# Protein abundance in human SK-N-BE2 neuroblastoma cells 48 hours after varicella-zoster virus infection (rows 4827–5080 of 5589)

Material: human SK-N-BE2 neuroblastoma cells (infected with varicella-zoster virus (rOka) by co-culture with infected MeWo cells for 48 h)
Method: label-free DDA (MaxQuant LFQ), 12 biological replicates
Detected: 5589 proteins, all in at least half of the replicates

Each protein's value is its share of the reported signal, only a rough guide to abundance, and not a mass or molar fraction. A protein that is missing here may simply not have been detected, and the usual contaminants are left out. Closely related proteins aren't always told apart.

R3HDM1, R3H domain-containing protein 1 | 6.7 ppm
PHC1, Polyhomeotic-like protein 1 | 6.7 ppm
SHPK, Sedoheptulokinase | 6.7 ppm, seen in 10 of 12
TBP/TBPL2, TATA-box-binding protein | 6.7 ppm, seen in 8 of 12
SGO2, Shugoshin 2 | 6.7 ppm
P3H4, Endoplasmic reticulum protein SC65 | 6.7 ppm
CCNA2, Cyclin-A2 | 6.7 ppm, seen in 10 of 12
KLHL22, Kelch-like protein 22 | 6.7 ppm, seen in 11 of 12
UBE2J1, Ubiquitin-conjugating enzyme E2 J1 | 6.6 ppm, seen in 11 of 12
DPYD, Dihydropyrimidine dehydrogenase [NADP(+)] | 6.6 ppm
RIOK2, Serine/threonine-protein kinase RIO2 | 6.6 ppm
CTIF, CBP80/20-dependent translation initiation factor | 6.6 ppm
PMS2, Mismatch repair endonuclease PMS2 | 6.6 ppm
TAF5L, TAF5-like RNA polymerase II p300/CBP-associated factor-associated factor 65 kDa subunit 5L | 6.6 ppm, seen in 10 of 12
IGFBPL1, Insulin-like growth factor-binding protein-like 1 | 6.6 ppm, seen in 11 of 12
USF1, Upstream stimulatory factor 1 | 6.6 ppm
CETN2, Centrin-2 | 6.6 ppm, seen in 11 of 12
BRF1, Transcription factor IIIB 90 kDa subunit | 6.6 ppm
PSMG4, Proteasome assembly chaperone 4 | 6.6 ppm, seen in 8 of 12
TRAPPC11, Trafficking protein particle complex subunit 11 | 6.6 ppm
WASF2, Actin-binding protein WASF2 | 6.6 ppm, seen in 10 of 12
PRKCE, Protein kinase C epsilon type | 6.6 ppm, seen in 11 of 12
XPO6, Exportin-6 | 6.6 ppm, seen in 9 of 12
FAM32A, Protein FAM32A | 6.5 ppm, seen in 9 of 12
MICOS13, MICOS complex subunit MIC13 | 6.5 ppm, seen in 9 of 12
KMT2D, Histone-lysine N-methyltransferase 2D | 6.5 ppm, seen in 11 of 12
RAB22A, Ras-related protein Rab-22A | 6.5 ppm, seen in 11 of 12
PRKD3, Serine/threonine-protein kinase D3 | 6.5 ppm
ASDURF, ASNSD1 upstream open reading frame protein | 6.5 ppm
HUS1, Checkpoint protein HUS1 | 6.5 ppm, seen in 8 of 12
RABGEF1, Rab5 GDP/GTP exchange factor | 6.5 ppm
CAMK1D, Calcium/calmodulin-dependent protein kinase type 1D | 6.5 ppm, seen in 11 of 12
WIPF2, WAS/WASL-interacting protein family member 2 | 6.5 ppm, seen in 9 of 12
ACSS1, Acetyl-coenzyme A synthetase 2-like, mitochondrial | 6.5 ppm, seen in 8 of 12
ARHGAP11A, Rho GTPase-activating protein 11A | 6.5 ppm
CASTOR2, Cytosolic arginine sensor for mTORC1 subunit 2 | 6.5 ppm, seen in 9 of 12
WDR91, WD repeat-containing protein 91 | 6.5 ppm
ZNHIT3, Zinc finger HIT domain-containing protein 3 | 6.5 ppm
TMEM9, Proton-transporting V-type ATPase complex assembly regulator TMEM9 | 6.4 ppm, seen in 10 of 12
VIPAS39, Spermatogenesis-defective protein 39 homolog | 6.4 ppm, seen in 10 of 12
ZC3H8, Zinc finger CCCH domain-containing protein 8 | 6.4 ppm
UBAP1, Ubiquitin-associated protein 1 | 6.4 ppm
WDSUB1, WD repeat, SAM and U-box domain-containing protein 1 | 6.4 ppm, seen in 11 of 12
ERCC1, DNA excision repair protein ERCC-1 | 6.4 ppm, seen in 11 of 12
ANXA4, Annexin A4 | 6.4 ppm
BRAP, BRCA1-associated protein | 6.4 ppm, seen in 11 of 12
ORC1, Origin recognition complex subunit 1 | 6.4 ppm
CAMKK2, Calcium/calmodulin-dependent protein kinase kinase 2 | 6.3 ppm, seen in 10 of 12
SERINC1, Serine incorporator 1 | 6.3 ppm, seen in 10 of 12
VPS36, Vacuolar protein-sorting-associated protein 36 | 6.3 ppm, seen in 11 of 12
TNRC6B, Trinucleotide repeat-containing gene 6B protein | 6.3 ppm
SMAP2, Stromal membrane-associated protein 2 | 6.3 ppm, seen in 11 of 12
PPP3CB, Serine/threonine-protein phosphatase 2B catalytic subunit beta isoform | 6.3 ppm, seen in 9 of 12
EPS15, Epidermal growth factor receptor substrate 15 | 6.3 ppm, seen in 10 of 12
AFTPH, Aftiphilin | 6.3 ppm
PTTG1IP, Pituitary tumor-transforming gene 1 protein-interacting protein | 6.3 ppm, seen in 9 of 12
PKMYT1, Membrane-associated tyrosine- and threonine-specific cdc2-inhibitory kinase | 6.3 ppm, seen in 8 of 12
RAB5A, Ras-related protein Rab-5A | 6.3 ppm, seen in 9 of 12
USE1, Vesicle transport protein USE1 | 6.3 ppm, seen in 9 of 12
ZKSCAN8, Zinc finger protein with KRAB and SCAN domains 8 | 6.3 ppm, seen in 11 of 12
PPM1D, Protein phosphatase 1D | 6.2 ppm, seen in 9 of 12
ACAD8, Isobutyryl-CoA dehydrogenase, mitochondrial | 6.2 ppm, seen in 10 of 12
HSD17B8, (3R)-3-hydroxyacyl-CoA dehydrogenase | 6.2 ppm, seen in 11 of 12
GTF2H1, General transcription factor IIH subunit 1 | 6.2 ppm, seen in 11 of 12
MZT2A/MZT2B, Mitotic-spindle organizing protein 2A | 6.2 ppm, seen in 11 of 12
PHKA1, Phosphorylase b kinase regulatory subunit alpha, skeletal muscle isoform | 6.2 ppm, seen in 11 of 12
PI4KB, Phosphatidylinositol 4-kinase beta | 6.2 ppm, seen in 10 of 12
AVEN, Cell death regulator Aven | 6.2 ppm, seen in 11 of 12
UBAC2, Ubiquitin-associated domain-containing protein 2 | 6.2 ppm
YBEY, Endoribonuclease YbeY | 6.2 ppm, seen in 9 of 12
DGAT1, Diacylglycerol O-acyltransferase 1 | 6.2 ppm, seen in 11 of 12
LPP, Lipoma-preferred partner | 6.2 ppm, seen in 9 of 12
DDA1, DET1- and DDB1-associated protein 1 | 6.2 ppm, seen in 8 of 12
H2AX, Histone H2AX | 6.2 ppm
FAM234A, Protein FAM234A | 6.2 ppm
HEBP1, Heme-binding protein 1 | 6.2 ppm, seen in 10 of 12
BOLA3, BolA-like protein 3 | 6.2 ppm, seen in 8 of 12
TTF1, Transcription termination factor 1 | 6.1 ppm, seen in 11 of 12
CD200, OX-2 membrane glycoprotein | 6.1 ppm, seen in 8 of 12
ALDH16A1, Aldehyde dehydrogenase family 16 member A1 | 6.1 ppm, seen in 10 of 12
BICD1, Protein bicaudal D homolog 1 | 6.1 ppm
DNAJB12, DnaJ homolog subfamily B member 12 | 6.1 ppm
TTC5, Tetratricopeptide repeat protein 5 | 6.1 ppm
ATP6AP2, Renin receptor | 6.1 ppm, seen in 11 of 12
HSPBAP1, HSPB1-associated protein 1 | 6.1 ppm
HERC1, Probable E3 ubiquitin-protein ligase HERC1 | 6.1 ppm, seen in 10 of 12
ZNHIT2, Zinc finger HIT domain-containing protein 2 | 6.1 ppm, seen in 11 of 12
NUMBL, Numb-like protein | 6.1 ppm, seen in 10 of 12
CAPN5, Calpain-5 | 6 ppm
TDP2, Tyrosyl-DNA phosphodiesterase 2 | 6 ppm, seen in 9 of 12
MAN1B1, Endoplasmic reticulum mannosyl-oligosaccharide 1,2-alpha-mannosidase | 6 ppm, seen in 10 of 12
CRTC1, CREB-regulated transcription coactivator 1 | 6 ppm, seen in 10 of 12
FDX2, Ferredoxin-2, mitochondrial | 6 ppm, seen in 7 of 12
INTS15, Integrator complex subunit 15 | 6 ppm, seen in 8 of 12
NFYB, Nuclear transcription factor Y subunit beta | 6 ppm, seen in 9 of 12
MOB2, MOB kinase activator 2 | 6 ppm, seen in 9 of 12
PLEKHA6, Pleckstrin homology domain-containing family A member 6 | 6 ppm, seen in 8 of 12
BCL10, B-cell lymphoma/leukemia 10 | 6 ppm, seen in 11 of 12
CDC6, Cell division control protein 6 homolog | 6 ppm, seen in 11 of 12
BAG4, BAG family molecular chaperone regulator 4 | 6 ppm
CCP110, Centriolar coiled-coil protein of 110 kDa | 6 ppm
HDAC7, Histone deacetylase 7 | 5.9 ppm, seen in 8 of 12
ALAD, Delta-aminolevulinic acid dehydratase | 5.9 ppm, seen in 11 of 12
NEDD1, Protein NEDD1 | 5.9 ppm, seen in 7 of 12
TRIM41, E3 ubiquitin-protein ligase TRIM41 | 5.9 ppm, seen in 7 of 12
KCTD1, BTB/POZ domain-containing protein KCTD1 | 5.9 ppm, seen in 11 of 12
NKIRAS2, NF-kappa-B inhibitor-interacting Ras-like protein 2 | 5.9 ppm, seen in 7 of 12
INPP5K, Inositol polyphosphate 5-phosphatase K | 5.9 ppm
WNK2, Serine/threonine-protein kinase WNK2 | 5.9 ppm, seen in 10 of 12
ZC3H6, Zinc finger CCCH domain-containing protein 6 | 5.9 ppm
TAPT1, Transmembrane anterior posterior transformation protein 1 homolog | 5.9 ppm, seen in 10 of 12
MTMR6, Phosphatidylinositol-3,5-bisphosphate 3-phosphatase MTMR6 | 5.9 ppm, seen in 11 of 12
RDH13, Retinol dehydrogenase 13 | 5.9 ppm
GABPB1, GA-binding protein subunit beta-1 | 5.9 ppm, seen in 8 of 12
ZNF574, Zinc finger protein 574 | 5.9 ppm, seen in 9 of 12
TAOK3, Serine/threonine-protein kinase TAO3 | 5.9 ppm, seen in 11 of 12
SARAF, Store-operated calcium entry-associated regulatory factor | 5.8 ppm
GDAP2, Ganglioside-induced differentiation-associated protein 2 | 5.8 ppm
GALE, UDP-glucose 4-epimerase | 5.8 ppm, seen in 10 of 12
YAF2, YY1-associated factor 2 | 5.8 ppm, seen in 8 of 12
DHRS7B, Dehydrogenase/reductase SDR family member 7B | 5.8 ppm, seen in 9 of 12
TRAF4, TNF receptor-associated factor 4 | 5.8 ppm
DTL, Denticleless protein homolog | 5.8 ppm
AUH, Methylglutaconyl-CoA hydratase, mitochondrial | 5.8 ppm
KDM5B, Lysine-specific demethylase 5B | 5.8 ppm
SRGAP1, SLIT-ROBO Rho GTPase-activating protein 1 | 5.8 ppm
CLN3, Battenin | 5.8 ppm, seen in 8 of 12
LUM, Lumican | 5.8 ppm, seen in 11 of 12
RFK, Riboflavin kinase | 5.8 ppm, seen in 7 of 12
COG8, Conserved oligomeric Golgi complex subunit 8 | 5.8 ppm, seen in 11 of 12
CFAP298, Cilia- and flagella-associated protein 298 | 5.8 ppm, seen in 10 of 12
CCNH, Cyclin-H | 5.8 ppm
STK24, Serine/threonine-protein kinase 24 | 5.7 ppm, seen in 8 of 12
THSD7A, Thrombospondin type-1 domain-containing protein 7A | 5.7 ppm, seen in 11 of 12
TAF8, Transcription initiation factor TFIID subunit 8 | 5.7 ppm, seen in 10 of 12
SMYD2, N-lysine methyltransferase SMYD2 | 5.7 ppm, seen in 8 of 12
POLR2K, DNA-directed RNA polymerases I, II, and III subunit RPABC4 | 5.7 ppm, seen in 9 of 12
SPATS2L, SPATS2-like protein | 5.7 ppm, seen in 7 of 12
BRIP1, Fanconi anemia group J protein | 5.7 ppm, seen in 7 of 12
TRIAP1, TP53-regulated inhibitor of apoptosis 1 | 5.7 ppm
CCDC93, Coiled-coil domain-containing protein 93 | 5.7 ppm
AMOTL1, Angiomotin-like protein 1 | 5.7 ppm
SYNGR1, Synaptogyrin-1 | 5.7 ppm, seen in 9 of 12
PRNP, Major prion protein | 5.7 ppm, seen in 10 of 12
PHF20L1, PHD finger protein 20-like protein 1 | 5.7 ppm, seen in 10 of 12
AVL9, Late secretory pathway protein AVL9 homolog | 5.7 ppm, seen in 11 of 12
ZNF592, Zinc finger protein 592 | 5.7 ppm, seen in 11 of 12
GATAD1, GATA zinc finger domain-containing protein 1 | 5.7 ppm, seen in 11 of 12
FAM241A, Uncharacterized protein FAM241A | 5.7 ppm
BCL9, B-cell CLL/lymphoma 9 protein | 5.7 ppm
MCEE, Methylmalonyl-CoA epimerase, mitochondrial | 5.6 ppm, seen in 11 of 12
FAM177A1, Protein FAM177A1 | 5.6 ppm, seen in 9 of 12
ST7, Suppressor of tumorigenicity 7 protein | 5.6 ppm
TRIM11, E3 ubiquitin-protein ligase TRIM11 | 5.6 ppm, seen in 9 of 12
STIM2, Stromal interaction molecule 2 | 5.6 ppm, seen in 10 of 12
RETREG2, Reticulophagy regulator 2 | 5.6 ppm, seen in 10 of 12
SBF1, Myotubularin-related protein 5 | 5.6 ppm, seen in 9 of 12
ANKRD50, Ankyrin repeat domain-containing protein 50 | 5.6 ppm, seen in 10 of 12
NTAQ1, Protein N-terminal glutamine amidohydrolase | 5.6 ppm, seen in 10 of 12
FSAF1, 40S small subunit processome assembly factor 1 | 5.6 ppm, seen in 9 of 12
TRIM9, E3 ubiquitin-protein ligase TRIM9 | 5.5 ppm, seen in 11 of 12
TRAPPC5, Trafficking protein particle complex subunit 5 | 5.5 ppm
MEAK7, MTOR-associated protein MEAK7 | 5.5 ppm, seen in 11 of 12
ABHD16A, Phosphatidylserine lipase ABHD16A | 5.5 ppm
GPALPP1, GPALPP motifs-containing protein 1 | 5.5 ppm
BIRC5, Baculoviral IAP repeat-containing protein 5 | 5.5 ppm, seen in 7 of 12
RILPL1, RILP-like protein 1 | 5.5 ppm, seen in 9 of 12
ZFP36L2, mRNA decay activator protein ZFP36L2 | 5.5 ppm
ARL6IP6, ADP-ribosylation factor-like protein 6-interacting protein 6 | 5.5 ppm
GRPEL2, GrpE protein homolog 2, mitochondrial | 5.5 ppm, seen in 11 of 12
TDRD1, Tudor domain-containing protein 1 | 5.5 ppm
SUPT7L, STAGA complex 65 subunit gamma | 5.5 ppm, seen in 11 of 12
NARF, Nuclear prelamin A recognition factor | 5.5 ppm, seen in 11 of 12
RAB8B, Ras-related protein Rab-8B | 5.5 ppm, seen in 11 of 12
MOSPD2, Motile sperm domain-containing protein 2 | 5.5 ppm, seen in 11 of 12
MED22, Mediator of RNA polymerase II transcription subunit 22 | 5.5 ppm, seen in 9 of 12
ELF2, ETS-related transcription factor Elf-2 | 5.5 ppm
IFNGR1, Interferon gamma receptor 1 | 5.5 ppm, seen in 8 of 12
SETX, Probable helicase senataxin | 5.5 ppm
PRMT9, Protein arginine N-methyltransferase 9 | 5.4 ppm, seen in 11 of 12
CLCN6, H(+)/Cl(-) exchange transporter 6 | 5.4 ppm, seen in 9 of 12
IKBKB, Inhibitor of nuclear factor kappa-B kinase subunit beta | 5.4 ppm
PRKAB1, 5'-AMP-activated protein kinase subunit beta-1 | 5.4 ppm, seen in 8 of 12
RMC1, Regulator of MON1-CCZ1 complex | 5.4 ppm
ABCB10, ATP-binding cassette sub-family B member 10, mitochondrial | 5.4 ppm, seen in 8 of 12
MAGT1, Dolichyl-diphosphooligosaccharide--protein glycosyltransferase subunit MAGT1 | 5.4 ppm, seen in 10 of 12
TOP3B, DNA topoisomerase 3-beta-1 | 5.4 ppm, seen in 8 of 12
C1orf198, Uncharacterized protein C1orf198 | 5.4 ppm, seen in 11 of 12
COMMD10, COMM domain-containing protein 10 | 5.4 ppm
EPB41L5, Band 4.1-like protein 5 | 5.3 ppm, seen in 11 of 12
TUB, Tubby protein homolog | 5.3 ppm, seen in 10 of 12
PWWP3A, PWWP domain-containing DNA repair factor 3A | 5.3 ppm, seen in 11 of 12
PURA, Transcriptional activator protein Pur-alpha | 5.3 ppm
BPGM, Bisphosphoglycerate mutase | 5.3 ppm, seen in 11 of 12
C1orf122, Uncharacterized protein C1orf122 | 5.3 ppm, seen in 8 of 12
NOPCHAP1, NOP protein chaperone 1 | 5.3 ppm, seen in 7 of 12
MSRB2, Methionine-R-sulfoxide reductase B2, mitochondrial | 5.3 ppm, seen in 8 of 12
FAM3C, Protein FAM3C | 5.3 ppm, seen in 8 of 12
ING3, Inhibitor of growth protein 3 | 5.3 ppm
NSMCE4A, Non-structural maintenance of chromosomes element 4 homolog A | 5.3 ppm, seen in 11 of 12
RFXAP, Regulatory factor X-associated protein | 5.3 ppm
KHDC4, KH homology domain-containing protein 4 | 5.3 ppm
TEX2, Testis-expressed protein 2 | 5.3 ppm, seen in 10 of 12
CGREF1, Cell growth regulator with EF hand domain protein 1 | 5.3 ppm, seen in 11 of 12
TUBGCP4, Gamma-tubulin complex component 4 | 5.3 ppm, seen in 9 of 12
TOX, Thymocyte selection-associated high mobility group box protein TOX | 5.3 ppm, seen in 10 of 12
AGPAT3, 1-acyl-sn-glycerol-3-phosphate acyltransferase gamma | 5.3 ppm
CYB5R4, Cytochrome b5 reductase 4 | 5.2 ppm, seen in 11 of 12
FBXO28, F-box only protein 28 | 5.2 ppm
ARL14EP, ARL14 effector protein | 5.2 ppm, seen in 10 of 12
GPR107, Protein GPR107 | 5.2 ppm, seen in 10 of 12
CRTC2, CREB-regulated transcription coactivator 2 | 5.2 ppm, seen in 10 of 12
CCDC91, Coiled-coil domain-containing protein 91 | 5.2 ppm, seen in 11 of 12
RNF213, E3 ubiquitin-protein ligase RNF213 | 5.2 ppm, seen in 8 of 12
SH3D19, SH3 domain-containing protein 19 | 5.2 ppm, seen in 9 of 12
MED28, Mediator of RNA polymerase II transcription subunit 28 | 5.2 ppm, seen in 7 of 12
PTAR1, Protein prenyltransferase alpha subunit repeat-containing protein 1 | 5.2 ppm
RWDD4, RWD domain-containing protein 4 | 5.2 ppm, seen in 10 of 12
YPEL5, Protein yippee-like 5 | 5.2 ppm, seen in 9 of 12
PRR11, Proline-rich protein 11 | 5.2 ppm, seen in 11 of 12
DGUOK, Deoxyguanosine kinase, mitochondrial | 5.2 ppm, seen in 8 of 12
CDK5RAP1, Mitochondrial tRNA methylthiotransferase CDK5RAP1 | 5.2 ppm, seen in 8 of 12
FZD7, Frizzled-7 | 5.2 ppm
EXO1, Exonuclease 1 | 5.2 ppm, seen in 11 of 12
FAM20B, Glycosaminoglycan xylosylkinase | 5.2 ppm, seen in 11 of 12
L3MBTL2, Lethal(3)malignant brain tumor-like protein 2 | 5.2 ppm, seen in 11 of 12
ITPR2, Inositol 1,4,5-trisphosphate-gated calcium channel ITPR2 | 5.1 ppm, seen in 9 of 12
MARVELD1, MARVEL domain-containing protein 1 | 5.1 ppm, seen in 9 of 12
HASPIN, Serine/threonine-protein kinase haspin | 5.1 ppm, seen in 10 of 12
ATAT1, Alpha-tubulin N-acetyltransferase 1 | 5.1 ppm, seen in 10 of 12
TRAPPC6B, Trafficking protein particle complex subunit 6B | 5.1 ppm, seen in 9 of 12
RNPC3, RNA-binding region-containing protein 3 | 5.1 ppm, seen in 9 of 12
SLC7A1, High affinity cationic amino acid transporter 1 | 5 ppm, seen in 10 of 12
PDPK1/PDPK2P, 3-phosphoinositide-dependent protein kinase 1 | 5 ppm, seen in 10 of 12
BLOC1S1, Biogenesis of lysosome-related organelles complex 1 subunit 1 | 5 ppm, seen in 7 of 12
UBN1, Ubinuclein-1 | 5 ppm, seen in 11 of 12
TSC2, Tuberin | 5 ppm, seen in 8 of 12
TRIM65, E3 ubiquitin-protein ligase TRIM65 | 5 ppm, seen in 10 of 12
CTHRC1, Collagen triple helix repeat-containing protein 1 | 5 ppm, seen in 10 of 12
ACTR5, Actin-related protein 5 | 5 ppm, seen in 10 of 12
ZNF516, Zinc finger protein 516 | 4.9 ppm
RNF149, E3 ubiquitin-protein ligase RNF149 | 4.9 ppm, seen in 9 of 12
SDHAF4, Succinate dehydrogenase assembly factor 4, mitochondrial | 4.9 ppm, seen in 8 of 12
ARL6, ADP-ribosylation factor-like protein 6 | 4.9 ppm
YIF1B, Protein YIF1B | 4.9 ppm, seen in 11 of 12
LSM11, U7 snRNA-associated Sm-like protein LSm11 | 4.9 ppm, seen in 11 of 12
GOLPH3L, Golgi phosphoprotein 3-like | 4.9 ppm, seen in 10 of 12
PPP1R21, Protein phosphatase 1 regulatory subunit 21 | 4.9 ppm, seen in 7 of 12
PCGF6, Polycomb group RING finger protein 6 | 4.9 ppm, seen in 11 of 12
RPS6KA1, Ribosomal protein S6 kinase alpha-1 | 4.9 ppm
LZTS1, Leucine zipper putative tumor suppressor 1 | 4.9 ppm, seen in 8 of 12
RNASEH1, Ribonuclease H1 | 4.9 ppm
FAM8A1, Protein FAM8A1 | 4.8 ppm, seen in 11 of 12
AGTPBP1, Cytosolic carboxypeptidase 1 | 4.8 ppm, seen in 11 of 12